Title: PF3D7_1203400 (Major facilitator superfamily domain-containing protein, putative) in Plasmodium falciparum

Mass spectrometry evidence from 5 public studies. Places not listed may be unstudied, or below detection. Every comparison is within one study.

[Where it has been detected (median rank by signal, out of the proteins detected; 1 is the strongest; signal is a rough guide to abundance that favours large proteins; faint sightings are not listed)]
gametocytes: rank 1900 of 4300 (1 study)
stage V gametocytes: rank 1600 of 2300 (1 study)
cultured cells: rank 2300 of 3800 (2 studies, 1900 to 2600)
asexual blood stage (Plasmodium falciparum with Homo sapiens): rank 3300 of 5900 (1 study)

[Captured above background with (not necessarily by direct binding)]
rapalog-induced miniTurbo recruitment to PfVAP vs no rapalog — streptavidin pull-downs from Plasmodium falciparum 3D7 blood-stage parasites expressing 2xFKBP-PfVAP and FRB-miniTurbo — 2.2× (n=3)